Oryza sativa LOC_Os10g35520 (Epoxide hydrolase, putative, expressed)

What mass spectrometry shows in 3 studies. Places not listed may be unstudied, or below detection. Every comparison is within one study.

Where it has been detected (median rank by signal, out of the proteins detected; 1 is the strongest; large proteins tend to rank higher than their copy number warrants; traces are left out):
shoot (Oryza sativa with Rhizoctonia solani)  no. 1100 of 4300 (1 study)
shoot  no. 1400 of 4300 (1 study)
leaf  no. 1500 of 4500 (2 studies, 1000 to 2000)
leaf (Oryza sativa with Magnaporthe oryzae)  no. 1300 of 2300 (1 study)